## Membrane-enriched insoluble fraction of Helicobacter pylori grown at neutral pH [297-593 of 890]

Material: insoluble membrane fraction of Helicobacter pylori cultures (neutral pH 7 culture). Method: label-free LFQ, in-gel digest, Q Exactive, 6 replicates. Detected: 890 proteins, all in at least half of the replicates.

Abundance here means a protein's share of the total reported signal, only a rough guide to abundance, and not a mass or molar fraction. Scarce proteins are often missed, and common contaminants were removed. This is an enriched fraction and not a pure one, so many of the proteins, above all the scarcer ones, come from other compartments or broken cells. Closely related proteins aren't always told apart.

Rank,Id,Description,Amount (%),Seen in
297,HP1488,conserved hypothetical secreted protein {Helicobacter pylori 26695},0.039,6/6
298,HP0134,3-deoxy-D-arabino-heptulosonate 7-phosphate synthase (dhs1) {Helicobacter pylori 26695},0.039,6/6
299,HP0687,iron(II) transport protein (feoB) {Helicobacter pylori 26695},0.039,6/6
300,HP0506,conserved hypothetical secreted protein {Helicobacter pylori 26695},0.039,6/6
301,HP1540,"ubiquinol cytochrome c oxidoreductase, Rieske 2Fe-2S subunit (fbcF) {Helicobacter pylori 26695}",0.038,6/6
302,HP0659,hypothetical protein {Helicobacter pylori 26695},0.038,6/6
303,HP1346,glyceraldehyde-3-phosphate dehydrogenase (gap) {Helicobacter pylori 26695},0.038,6/6
304,HP1166,glucose-6-phosphate isomerase (pgi) {Helicobacter pylori 26695},0.038,6/6
305,HP0723,L-asparaginase II (ansB) {Helicobacter pylori 26695},0.038,6/6
306,HP1222,D-lactate dehydrogenase (dld) {Helicobacter pylori 26695},0.038,6/6
307,HP0045,nodulation protein (nolK) {Helicobacter pylori 26695},0.038,6/6
308,HP0774,tyrosyl-tRNA synthetase (tyrS) [6.1.1.1] {Helicobacter pylori 26695},0.038,6/6
309,HP1024,co-chaperone-curved DNA binding protein A (CbpA) {Helicobacter pylori 26695},0.037,6/6
310,HP0930,stationary-phase survival protein (surE) {Helicobacter pylori 26695},0.037,6/6
311,HP1373,rod shape-determining protein (mreB) {Helicobacter pylori 26695},0.037,6/6
312,HP0468,conserved hypothetical protein {Helicobacter pylori 26695},0.036,6/6
313,HP0830,"Glu-tRNA(Gln) amidotransferase, subunit A (gatA) {Helicobacter pylori 26695}",0.036,6/6
314,HP0166,response regulator (ompR) {Helicobacter pylori 26695},0.035,6/6
315,HP0691,3-oxoadipate coA-transferase subunit A (yxjD) {Helicobacter pylori 26695},0.035,6/6
316,HP0254,outer membrane protein (omp8) {Helicobacter pylori 26695},0.035,6/6
317,HP1470,DNA polymerase I (polA) {Helicobacter pylori 26695},0.035,6/6
318,HP0408,hypothetical protein {Helicobacter pylori 26695},0.034,6/6
319,HP0672,solute-binding signature and mitochondrial signature protein (aspB) {Helicobacter pylori 26695},0.034,6/6
320,HP0218,hypothetical protein {Helicobacter pylori 26695},0.034,6/6
321,HP0731,hypothetical protein {Helicobacter pylori 26695},0.033,6/6
322,HP1002,"lipoprotein, putative {Helicobacter pylori 26695}",0.033,6/6
323,HP0854,GMP reductase (guaC) {Helicobacter pylori 26695},0.032,6/6
324,HP1107,outer membrane protein (omp23) {Helicobacter pylori 26695},0.032,6/6
325,HP0564,hypothetical protein {Helicobacter pylori 26695},0.032,6/6
326,HP0213,glucose inhibited division protein (gidA) {Helicobacter pylori 26695},0.032,6/6
327,HP1027,ferric uptake regulation protein (fur) {Helicobacter pylori 26695},0.032,6/6
328,HP0773,hypothetical protein {Helicobacter pylori 26695},0.032,6/6
329,HP0546,cag pathogenicity island protein (cag25) {Helicobacter pylori 26695},0.032,6/6
330,HP1462,secreted protein involved in flagellar motility {Helicobacter pylori 26695},0.031,6/6
331,HP0884,hypothetical protein {Helicobacter pylori 26695},0.031,6/6
332,HP1083,hypothetical protein {Helicobacter pylori 26695},0.031,6/6
333,HP0235,conserved hypothetical secreted protein {Helicobacter pylori 26695},0.031,6/6
334,HP1275,phosphomannomutase (algC) {Helicobacter pylori 26695},0.031,6/6
335,HP1551,conserved hypothetical secreted protein {Helicobacter pylori 26695},0.031,6/6
336,HP0202,beta-ketoacyl-acyl carrier protein synthase III (fabH) {Helicobacter pylori 26695},0.031,6/6
337,HP1189,aspartate-semialdehyde dehydrogenase (asd) {Helicobacter pylori 26695},0.031,6/6
338,HP0043,mannose-6-phosphate isomerase (pmi) {Helicobacter pylori 26695},0.031,6/6
339,HP0632,"quinone-reactive Ni-Fe hydrogenase, large subunit (hydB) {Helicobacter pylori 26695}",0.03,6/6
340,HP0972,"glycyl-tRNA synthetase, beta subunit (glyS) [6.1.1.14] {Helicobacter pylori 26695}",0.03,6/6
341,HP1079,hypothetical protein {Helicobacter pylori 26695},0.03,6/6
342,HP1457,hypothetical protein {Helicobacter pylori 26695},0.03,6/6
343,HP0377,"thiol:disulfide interchange protein (dsbC), putative {Helicobacter pylori 26695}",0.03,6/6
344,HP1040,ribosomal protein S15 (rpsO) {Helicobacter pylori 26695},0.03,6/6
345,HP0629,hypothetical protein {Helicobacter pylori 26695},0.03,6/6
346,HP0522,cag pathogenicity island protein (cag3) {Helicobacter pylori 26695},0.03,6/6
347,HP1088,transketolase A (tktA) [2.2.1.1] {Helicobacter pylori 26695},0.029,6/6
348,HP0147,"cytochrome c oxidase, diheme subunit, membrane-bound (fixP) {Helicobacter pylori 26695}",0.029,6/6
349,HP0630,modulator of drug activity (mda66) {Helicobacter pylori 26695},0.029,6/6
350,HP0509,glycolate oxidase subunit (glcD) {Helicobacter pylori 26695},0.029,6/6
351,HP0044,GDP-D-mannose dehydratase (rfbD) {Helicobacter pylori 26695},0.029,6/6
352,HP0300,"dipeptide ABC transporter, permease protein (dppC) {Helicobacter pylori 26695}",0.029,6/6
353,HP0280,heat shock protein B (ibpB) {Helicobacter pylori 26695},0.029,6/6
354,HP0615,DNA ligase (lig) [6.5.1.2] {Helicobacter pylori 26695},0.029,6/6
355,HP0403,"phenylalanyl-tRNA synthetase, alpha subunit (pheS) [6.1.1.20] {Helicobacter pylori 26695}",0.028,6/6
356,HP0060,hypothetical protein {Helicobacter pylori 26695},0.028,6/6
357,HP1060,hypothetical protein {Helicobacter pylori 26695},0.028,6/6
358,HP1468,branched-chain-amino-acid aminotransferase (ilvE) {Helicobacter pylori 26695},0.028,6/6
359,HP0177,translation elongation factor EF-P (efp) {Helicobacter pylori 26695},0.028,6/6
360,HP0832,spermidine synthase (speE) {Helicobacter pylori 26695},0.028,6/6
361,HP1527,hypothetical protein {Helicobacter pylori 26695},0.027,6/6
362,HP0760,conserved hypothetical protein {Helicobacter pylori 26695},0.027,6/6
363,HP1136,"ATP synthase F0, subunit b (atpF) {Helicobacter pylori 26695}",0.027,6/6
364,HP0742,phosphoribosylpyrophosphate synthetase (prsA) {Helicobacter pylori 26695},0.027,6/6
365,HP0777,uridine 5-monophosphate (UMP) kinase (pyrH) {Helicobacter pylori 26695},0.027,6/6
366,HP0569,GTP-binding protein (gtp1) {Helicobacter pylori 26695},0.027,6/6
367,HP1532,glucosamine fructose-6-phosphate aminotransferase (isomerizing) (glmS) {Helicobacter pylori 26695},0.027,6/6
368,HP0422,arginine decarboxylase (speA) {Helicobacter pylori 26695},0.027,6/6
369,HP0544,cag pathogenicity island protein (cag23) {Helicobacter pylori 26695},0.027,6/6
370,HP0204,hypothetical protein {Helicobacter pylori 26695},0.026,6/6
371,HP0087,"lipoprotein, putative {Helicobacter pylori 26695}",0.026,6/6
372,HP0416,cyclopropane fatty acid synthase (cfa) {Helicobacter pylori 26695},0.026,6/6
373,HP0409,GMP synthase (guaA) {Helicobacter pylori 26695},0.026,6/6
374,HP0378,cytochrome c biogenesis protein (ycf5) {Helicobacter pylori 26695},0.026,6/6
375,HP0255,adenylosuccinate synthetase (purA) [6.3.4.4] {Helicobacter pylori 26695},0.025,6/6
376,HP1124,hypothetical protein {Helicobacter pylori 26695},0.025,6/6
377,HP1272,"NADH-ubiquinone oxidoreductase, NQO13 subunit (NQO13) {Helicobacter pylori 26695}",0.025,6/6
378,HP0331,cell division inhibitor (minD) {Helicobacter pylori 26695},0.025,6/6
379,HP0551,ribosomal protein L31 (rpmE) {Helicobacter pylori 26695},0.025,6/6
380,HP1489,lipase-like protein {Helicobacter pylori 26695},0.025,6/6
381,HP0405,nifS-like protein {Helicobacter pylori 26695},0.025,6/6
382,HP1339,biopolymer transport protein (exbB) {Helicobacter pylori 26695},0.025,6/6
383,HP0163,delta-aminolevulinic acid dehydratase (hemB) {Helicobacter pylori 26695},0.024,6/6
384,HP1344,magnesium and cobalt transport protein (corA) {Helicobacter pylori 26695},0.024,6/6
385,HP1480,seryl-tRNA synthetase (serS) [6.1.1.11] {Helicobacter pylori 26695},0.024,6/6
386,HP1447,ribosomal protein L34 (rpmH) {Helicobacter pylori 26695},0.024,6/6
387,HP1238,aliphatic amidase (aimE) {Helicobacter pylori 26695},0.024,6/6
388,HP0497,sodium- and chloride-dependent transporter {Helicobacter pylori 26695},0.023,6/6
389,HP0132,L-serine deaminase (sdaA) {Helicobacter pylori 26695},0.023,6/6
390,HP1484,conserved hypothetical integral membrane protein {Helicobacter pylori 26695},0.023,6/6
391,HP0319,arginyl-tRNA synthetase (argS) [6.1.1.19] {Helicobacter pylori 26695},0.023,6/6
392,HP0170,hypothetical protein {Helicobacter pylori 26695},0.023,6/6
393,HP0876,iron-regulated outer membrane protein (frpB) {Helicobacter pylori 26695},0.023,6/6
394,HP1311,ribosomal protein L29 (rpmC) {Helicobacter pylori 26695},0.023,6/6
395,HP1375,UDP-N-acetylglucosamine acyltransferase (lpxA) {Helicobacter pylori 26695},0.023,6/6
396,HP0238,prolyl-tRNA synthetase (proS) [6.1.1.15] {Helicobacter pylori 26695},0.023,6/6
397,HP0267,chlorohydrolase {Helicobacter pylori 26695},0.023,6/6
398,HP1156,outer membrane protein (omp25) {Helicobacter pylori 26695},0.023,6/6
399,HP0886,cysteinyl-tRNA synthetase (cysS) [6.1.1.16] {Helicobacter pylori 26695},0.023,6/6
400,HP0019,chemotaxis protein (cheV) {Helicobacter pylori 26695},0.023,6/6
401,HP0618,adenylate kinase (adk) {Helicobacter pylori 26695},0.023,6/6
402,HP0914,hypothetical protein {Helicobacter pylori 26695},0.022,6/6
403,HP1161,flavodoxin (fldA) {Helicobacter pylori 26695},0.022,6/6
404,HP0284,conserved hypothetical integral membrane protein {Helicobacter pylori 26695},0.022,6/6
405,HP0014,hypothetical protein {Helicobacter pylori 26695},0.022,6/6
406,HP1576,"ABC transporter, ATP-binding protein (abc) {Helicobacter pylori 26695}",0.022,6/6
407,HP1013,dihydrodipicolinate synthetase (dapA) {Helicobacter pylori 26695},0.022,6/6
408,HP1084,aspartate transcarbamoylase (pyrB) {Helicobacter pylori 26695},0.022,6/6
409,HP0557,acetyl-coenzyme A carboxylase (accA) {Helicobacter pylori 26695},0.022,6/6
410,HP0124,translation initiation factor IF-3 (infC) {Helicobacter pylori 26695},0.022,6/6
411,HP1431,"16S rRNA (adenosine-N6,N6-)-dimethyltransferase (ksgA) {Helicobacter pylori 26695}",0.022,6/6
412,HP0822,homoserine dehydrogenase (metL) {Helicobacter pylori 26695},0.022,6/6
413,HP1021,response regulator {Helicobacter pylori 26695},0.022,6/6
414,HP0181,hypothetical protein {Helicobacter pylori 26695},0.021,6/6
415,HP1332,co-chaperone and heat shock protein (dnaJ) {Helicobacter pylori 26695},0.021,6/6
416,HP1552,Na+-H+ antiporter (nhaA) {Helicobacter pylori 26695},0.021,6/6
417,HP1464,conserved hypothetical secreted protein {Helicobacter pylori 26695},0.021,6/6
418,HP0120,hypothetical protein {Helicobacter pylori 26695},0.021,6/6
419,HP0665,oxygen-independent coproporphyrinogen III oxidase (hemN) {Helicobacter pylori 26695},0.021,6/6
420,HP1203,transcription termination factor NusG (nusG) {Helicobacter pylori 26695},0.021,6/6
421,HP0853,"ABC transporter, ATP-binding protein (yheS) {Helicobacter pylori 26695}",0.02,6/6
422,HP0106,cystathionine gamma-synthase (metB) {Helicobacter pylori 26695},0.02,6/6
423,HP1199,ribosomal protein L7-L12 (rplL) {Helicobacter pylori 26695},0.02,6/6
424,HP0069,urease accessory protein (ureF) {Helicobacter pylori 26695},0.02,6/6
425,HP0705,excinuclease ABC subunit A (uvrA) {Helicobacter pylori 26695},0.02,6/6
426,HP0654,conserved hypothetical protein {Helicobacter pylori 26695},0.02,6/6
427,HP1526,exodeoxyribonuclease (lexA) [3.1.11.2] {Helicobacter pylori 26695},0.02,6/6
428,HP1435,protease IV (PspA) {Helicobacter pylori 26695},0.02,6/6
429,HP1268,"NADH-ubiquinone oxidoreductase, NQO9 subunit (NQO9) {Helicobacter pylori 26695}",0.019,6/6
430,HP0828,"ATP synthase F0, subunit a (atpB) {Helicobacter pylori 26695}",0.019,6/6
431,HP0075,urease protein (ureC) {Helicobacter pylori 26695},0.019,6/6
432,HP0070,urease accessory protein (ureE) {Helicobacter pylori 26695},0.019,6/6
433,HP0139,conserved hypothetical secreted protein {Helicobacter pylori 26695},0.019,6/6
434,HP0692,3-oxoadipate coA-transferase subunit B (yxjE) {Helicobacter pylori 26695},0.019,6/6
435,HP0198,nucleoside diphosphate kinase (ndk) {Helicobacter pylori 26695},0.019,6/6
436,HP0415,conserved hypothetical integral membrane protein {Helicobacter pylori 26695},0.018,6/6
437,HP0360,UDP-glucose 4-epimerase {Helicobacter pylori 26695},0.018,6/6
438,HP0586,hypothetical protein {Helicobacter pylori 26695},0.018,6/6
439,HP0382,zinc-metallo protease (YJR117W) {Helicobacter pylori 26695},0.018,6/6
440,HP0283,3-dehydroquinate synthase (aroB) {Helicobacter pylori 26695},0.018,6/6
441,HP0510,dihydrodipicolinate reductase (dapB) [1.3.1.26] {Helicobacter pylori 26695},0.018,6/6
442,HP1043,response regulator {Helicobacter pylori 26695},0.018,6/6
443,HP1429,polysialic acid capsule expression protein (kpsF) {Helicobacter pylori 26695},0.018,6/6
444,HP0211,conserved hypothetical secreted protein {Helicobacter pylori 26695},0.018,6/6
445,HP0299,"dipeptide ABC transporter, permease protein (dppB) {Helicobacter pylori 26695}",0.018,6/6
446,HP1378,competence lipoprotein (comL) {Helicobacter pylori 26695},0.018,6/6
447,HP0129,hypothetical protein {Helicobacter pylori 26695},0.017,6/6
448,HP0491,ribosomal protein L28 (rpmB) {Helicobacter pylori 26695},0.017,6/6
449,HP1553,helicase {Helicobacter pylori 26695},0.017,6/6
450,HP0309,conserved hypothetical protein {Helicobacter pylori 26695},0.017,6/6
451,HP1441,"peptidyl-prolyl cis-trans isomerase B, cyclosporin-type rotamase (ppi) {Helicobacter pylori 26695}",0.017,6/6
452,HP0950,acetyl-CoA carboxylase beta subunit (accD) {Helicobacter pylori 26695},0.017,6/6
453,HP0979,cell divison protein (ftsZ) {Helicobacter pylori 26695},0.017,6/6
454,HP1072,"copper-transporting ATPase, P-type (copA) {Helicobacter pylori 26695}",0.017,6/6
455,HP1157,outer membrane protein (omp26) {Helicobacter pylori 26695},0.017,6/6
456,HP0525,virB11 homolog {Helicobacter pylori 26695},0.017,6/6
457,HP0763,cell division protein (ftsY) {Helicobacter pylori 26695},0.017,6/6
458,HP1058,3-methyl-2-oxobutanoate hydroxymethyltransferase (panB) [2.1.2.11] {Helicobacter pylori 26695},0.017,6/6
459,HP0740,UDP-MurNac-pentapeptide presynthetase (murF) {Helicobacter pylori 26695},0.017,6/6
460,HP0515,heat shock protein (hslV) {Helicobacter pylori 26695},0.016,6/6
461,HP1362,replicative DNA helicase (dnaB) {Helicobacter pylori 26695},0.016,6/6
462,HP0184,hypothetical protein {Helicobacter pylori 26695},0.016,6/6
463,HP0266,dihydroorotase (pyrC) {Helicobacter pylori 26695},0.016,6/6
464,HP1509,conserved hypothetical integral membrane protein {Helicobacter pylori 26695},0.016,6/6
465,HP1123,"peptidyl-prolyl cis-trans isomerase, FKBP-type rotamase (slyD) {Helicobacter pylori 26695}",0.015,6/6
466,HP0835,histone-like DNA-binding protein HU (hup) {Helicobacter pylori 26695},0.015,6/6
467,HP1105,LPS biosynthesis protein {Helicobacter pylori 26695},0.015,6/6
468,HP0110,co-chaperone and heat shock protein (grpE) {Helicobacter pylori 26695},0.015,6/6
469,HP1252,"oligopeptide ABC transporter, periplasmic oligopeptide-binding protein (oppA) {Helicobacter pylori 26695}",0.015,6/6
470,HP1433,hypothetical protein {Helicobacter pylori 26695},0.015,6/6
471,HP0374,conserved hypothetical protein {Helicobacter pylori 26695},0.015,6/6
472,HP0953,hypothetical protein {Helicobacter pylori 26695},0.015,6/6
473,HP1182,conserved hypothetical protein {Helicobacter pylori 26695},0.015,6/6
474,HP1101,glucose-6-phosphate dehydrogenase (g6pD) {Helicobacter pylori 26695},0.015,6/6
475,HP1299,methionine amino peptidase (map) [3.4.11.18] {Helicobacter pylori 26695},0.015,6/6
476,HP0652,phosphoserine phosphatase (serB) [3.1.3.3] {Helicobacter pylori 26695},0.015,6/6
477,HP0537,cag pathogenicity island protein (cag16) {Helicobacter pylori 26695},0.015,6/6
478,HP0971,hypothetical protein {Helicobacter pylori 26695},0.015,6/6
479,HP1513,"selenocysteine synthase SelA, putative {Helicobacter pylori 26695}",0.014,6/6
480,HP0960,"glycyl-tRNA synthetase, alpha subunit (glyQ) [6.1.1.14] {Helicobacter pylori 26695}",0.014,6/6
481,HP0565,hypothetical protein {Helicobacter pylori 26695},0.014,6/6
482,HP1218,glycinamide ribonucleotide synthetase (purD) {Helicobacter pylori 26695},0.014,6/6
483,HP0028,conserved hypothetical secreted protein {Helicobacter pylori 26695},0.014,6/6
484,HP1306,ribosomal protein S14 (rpsN) {Helicobacter pylori 26695},0.014,6/6
485,HP0320,conserved hypothetical secreted protein {Helicobacter pylori 26695},0.014,6/6
486,HP0577,methylene-tetrahydrofolate dehydrogenase (folD) {Helicobacter pylori 26695},0.014,6/6
487,HP0530,cag pathogenicity island protein (cag10) {Helicobacter pylori 26695},0.013,6/6
488,HP0091,type II restriction enzyme R protein (hsdR) {Helicobacter pylori 26695},0.013,6/6
489,HP1139,SpoOJ regulator (soj) {Helicobacter pylori 26695},0.013,6/6
490,HP0532,cag pathogenicity island protein (cag12) {Helicobacter pylori 26695},0.013,6/6
491,HP0738,D-alanine:D-alanine ligase A (ddlA) {Helicobacter pylori 26695},0.013,6/6
492,HP1349,hypothetical protein {Helicobacter pylori 26695},0.013,6/6
493,HP1308,ribosomal protein L24 (rplX) {Helicobacter pylori 26695},0.013,6/6
494,HP0136,bacterioferritin comigratory protein (bcp) {Helicobacter pylori 26695},0.012,6/6
495,HP1253,tryptophanyl-tRNA synthetase (trpS) [6.1.1.2] {Helicobacter pylori 26695},0.012,6/6
496,HP0524,cag pathogenicity island protein (cag5) {Helicobacter pylori 26695},0.012,6/6
497,HP0646,UDP-glucose pyrophosphorylase (galU) {Helicobacter pylori 26695},0.012,6/6
498,HP0116,DNA topoisomerase I (topA) {Helicobacter pylori 26695},0.012,6/6
499,HP0857,phosphoheptose isomerase (gmhA) {Helicobacter pylori 26695},0.012,6/6
500,HP0788,hypothetical protein {Helicobacter pylori 26695},0.012,6/6
501,HP0418,hypothetical protein {Helicobacter pylori 26695},0.012,6/6
502,HP0194,triosephosphate isomerase (tpi) {Helicobacter pylori 26695},0.012,6/6
503,HP0137,hypothetical protein {Helicobacter pylori 26695},0.012,6/6
504,HP1574,riboflavin synthase alpha subunit (ribC) [2.5.1.9] {Helicobacter pylori 26695},0.012,6/6
505,HP0371,biotin carboxyl carrier protein (fabE) {Helicobacter pylori 26695},0.012,6/6
506,HP0482,hypothetical protein {Helicobacter pylori 26695},0.012,6/6
507,HP1245,single-strand DNA-binding protein (ssb) {Helicobacter pylori 26695},0.012,6/6
508,HP1357,phosphatidylserine decarboxylase proenzyme (psd) [4.1.1.65] {Helicobacter pylori 26695},0.012,6/6
509,HP1236,hypothetical protein {Helicobacter pylori 26695},0.011,6/6
510,HP1229,aspartokinase (lysC) {Helicobacter pylori 26695},0.011,6/6
511,HP1494,UDP-MurNac-tripeptide synthetase (murE) {Helicobacter pylori 26695},0.011,6/6
512,HP0888,"iron(III) dicitrate ABC transporter, ATP-binding protein (fecE) {Helicobacter pylori 26695}",0.011,6/6
513,HP0393,chemotaxis protein (cheV) {Helicobacter pylori 26695},0.011,6/6
514,HP1298,translation initiation factor IF-1 (infA) {Helicobacter pylori 26695},0.011,6/6
515,HP0807,iron(III) dicitrate transport protein (fecA) {Helicobacter pylori 26695},0.011,6/6
516,HP1453,conserved hypothetical protein {Helicobacter pylori 26695},0.011,6/6
517,HP0757,beta-alanine synthetase homolog {Helicobacter pylori 26695},0.011,6/6
518,HP0624,solute-binding signature and mitochondrial signature protein (aspB) {Helicobacter pylori 26695},0.011,6/6
519,HP1089,hypothetical protein {Helicobacter pylori 26695},0.011,6/6
520,HP0055,proline permease (putP) {Helicobacter pylori 26695},0.011,6/6
521,HP1180,pyrimidine nucleoside transport protein (nupC) {Helicobacter pylori 26695},0.011,6/6
522,HP1137,"ATP synthase F0, subunit b (atpF) {Helicobacter pylori 26695}",0.011,5/6
523,HP0140,L-lactate permease (lctP) {Helicobacter pylori 26695},0.011,6/6
524,HP0643,glutamyl-tRNA synthetase (gltX-2) [6.1.1.17] {Helicobacter pylori 26695},0.011,6/6
525,HP0645,soluble lytic murein transglycosylase (slt) {Helicobacter pylori 26695},0.011,6/6
526,HP0598,8-amino-7-oxononanoate synthase (bioF) {Helicobacter pylori 26695},0.011,6/6
527,HP0240,octaprenyl-diphosphate synthase (ispB) {Helicobacter pylori 26695},0.01,6/6
528,HP0135,"lipoprotein, putative {Helicobacter pylori 26695}",0.01,6/6
529,HP0379,fucosyltransferase {Helicobacter pylori 26695},0.01,6/6
530,HP0214,sodium-dependent transporter (huNaDC-1) {Helicobacter pylori 26695},0.01,6/6
531,HP0018,"lipoprotein, putative {Helicobacter pylori 26695}",0.01,6/6
532,HP0736,phosphoserine aminotransferase (serC) {Helicobacter pylori 26695},0.01,6/6
533,HP0148,hypothetical protein {Helicobacter pylori 26695},0.01,6/6
534,HP1351,hypothetical protein {Helicobacter pylori 26695},0.01,6/6
535,HP0391,purine-binding chemotaxis protein (cheW) {Helicobacter pylori 26695},0.0099,6/6
536,HP1466,conserved hypothetical integral membrane protein {Helicobacter pylori 26695},0.0099,6/6
537,HP0400,penicillin tolerance protein (lytB) {Helicobacter pylori 26695},0.0097,6/6
538,HP0528,cag pathogenicity island protein (cag8) {Helicobacter pylori 26695},0.0097,6/6
539,HP0324,outer membrane protein (omp10) {Helicobacter pylori 26695},0.0097,6/6
540,HP0364,"ribonucleoside diphosphate reductase, beta subunit (nrdB) {Helicobacter pylori 26695}",0.0096,6/6
541,HP0974,phosphoglycerate mutase (pgm) {Helicobacter pylori 26695},0.0095,6/6
542,HP0582,hypothetical protein {Helicobacter pylori 26695},0.0095,6/6
543,HP0790,anti-codon nuclease masking agent (prrB) {Helicobacter pylori 26695},0.0093,6/6
544,HP1130,biopolymer transport protein (exbB) {Helicobacter pylori 26695},0.0092,6/6
545,HP0303,GTP-binding protein (obg) {Helicobacter pylori 26695},0.0092,6/6
546,HP0631,"quinone-reactive Ni-Fe hydrogenase, small subunit (hydA) {Helicobacter pylori 26695}",0.009,6/6
547,HP1542,hypothetical protein {Helicobacter pylori 26695},0.009,6/6
548,HP1451,hypothetical protein {Helicobacter pylori 26695},0.009,6/6
549,HP0281,tRNA-guanine transglycosylase (tgt) [2.4.2.29] {Helicobacter pylori 26695},0.009,6/6
550,HP0663,chorismate synthase (aroC) [4.6.1.4] {Helicobacter pylori 26695},0.009,6/6
551,HP0693,conserved hypothetical integral membrane protein {Helicobacter pylori 26695},0.0089,5/6
552,HP1050,homoserine kinase (thrB) [2.7.1.39] {Helicobacter pylori 26695},0.0088,6/6
553,HP1271,"NADH-ubiquinone oxidoreductase, NQO12 subunit (NQO12) {Helicobacter pylori 26695}",0.0088,6/6
554,HP0815,flagellar motor rotation protein (motA) {Helicobacter pylori 26695},0.0088,6/6
555,HP0595,DsbB-related protein {Helicobacter pylori 26695},0.0088,6/6
556,HP1549,protein-export membrane protein (secF) {Helicobacter pylori 26695},0.0088,6/6
557,HP0559,acyl carrier protein (acpP) {Helicobacter pylori 26695},0.0088,6/6
558,HP0212,succinyl-diaminopimelate desuccinylase (dapE) {Helicobacter pylori 26695},0.0087,6/6
559,HP1109,"pyruvate ferredoxin oxidoreductase, delta subunit {Helicobacter pylori 26695}",0.0087,6/6
560,HP0597,penicillin-binding protein 1A (PBP-1A) {Helicobacter pylori 26695},0.0085,6/6
561,HP1524,hypothetical protein {Helicobacter pylori 26695},0.0085,6/6
562,HP0020,carboxynorspermidine decarboxylase (nspC) {Helicobacter pylori 26695},0.0085,6/6
563,HP0477,outer membrane protein (omp12) {Helicobacter pylori 26695},0.0085,6/6
564,HP1131,"ATP synthase F1, subunit epsilon (atpC) {Helicobacter pylori 26695}",0.0084,6/6
565,HP0033,ATP-dependent C1p protease (clpA) {Helicobacter pylori 26695},0.0084,6/6
566,HP1283,hypothetical protein {Helicobacter pylori 26695},0.0083,6/6
567,HP1506,glutamate permease (gltS) {Helicobacter pylori 26695},0.0083,6/6
568,HP1571,rare lipoprotein A (rlpA) {Helicobacter pylori 26695},0.0082,6/6
569,HP0169,collagenase (prtC) {Helicobacter pylori 26695},0.0081,6/6
570,HP0351,flagellar basal-body M-ring protein (fliF) {Helicobacter pylori 26695},0.008,6/6
571,HP1175,conserved hypothetical integral membrane protein {Helicobacter pylori 26695},0.0079,6/6
572,HP0572,adenine phosphoribosyltransferase (apt) {Helicobacter pylori 26695},0.0078,6/6
573,HP0948,hypothetical protein {Helicobacter pylori 26695},0.0078,6/6
574,HP0304,hypothetical protein {Helicobacter pylori 26695},0.0077,6/6
575,HP0031,hypothetical protein {Helicobacter pylori 26695},0.0077,6/6
576,HP0809,hypothetical protein {Helicobacter pylori 26695},0.0077,6/6
577,HP0355,GTP-binding membrane protein (lepA) {Helicobacter pylori 26695},0.0077,6/6
578,HP1204,ribosomal protein L33 (rpmG) {Helicobacter pylori 26695},0.0076,6/6
579,HP1459,conserved hypothetical protein {Helicobacter pylori 26695},0.0076,6/6
580,HP0802,GTP cyclohydrolase II (ribA) [3.5.4.25] {Helicobacter pylori 26695},0.0076,6/6
581,HP0642,NAD(P)H-flavin oxidoreductase {Helicobacter pylori 26695},0.0076,6/6
582,HP0719,hypothetical protein {Helicobacter pylori 26695},0.0075,4/6
583,HP1158,pyrroline-5-carboxylate reductase (proC) [1.5.1.2] {Helicobacter pylori 26695},0.0075,6/6
584,HP1030,fliY protein (fliY) {Helicobacter pylori 26695},0.0075,6/6
585,HP1082,multidrug resistance protein (msbA) {Helicobacter pylori 26695},0.0075,6/6
586,HP0614,hypothetical protein {Helicobacter pylori 26695},0.0075,6/6
587,HP0233,conserved hypothetical protein {Helicobacter pylori 26695},0.0073,6/6
588,HP0921,glyceraldehyde-3-phosphate dehydrogenase (gap) {Helicobacter pylori 26695},0.0073,6/6
589,HP0616,chemotaxis protein (cheV) {Helicobacter pylori 26695},0.0073,6/6
590,HP0726,hypothetical protein {Helicobacter pylori 26695},0.0073,6/6
591,HP1055,hypothetical protein {Helicobacter pylori 26695},0.0073,6/6
592,HP1267,"NADH-ubiquinone oxidoreductase, NQO8 subunit (NQO8) {Helicobacter pylori 26695}",0.0072,6/6
593,HP0119,hypothetical protein {Helicobacter pylori 26695},0.0071,6/6